ATP11C, Phospholipid-transporting ATPase, Sus scrofa [A0A286ZST4]

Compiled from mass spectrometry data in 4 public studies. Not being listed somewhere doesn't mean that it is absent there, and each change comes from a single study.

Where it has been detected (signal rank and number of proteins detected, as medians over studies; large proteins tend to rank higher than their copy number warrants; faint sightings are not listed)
anterior pituitary cells  no. 2500 of 6400 (1 study)
pancreatic ductal organoids  no. 3900 of 8300 (1 study)
pituitary gland  no. 3900 of 6400 (1 study)
pancreas  no. 4000 of 6000 (1 study)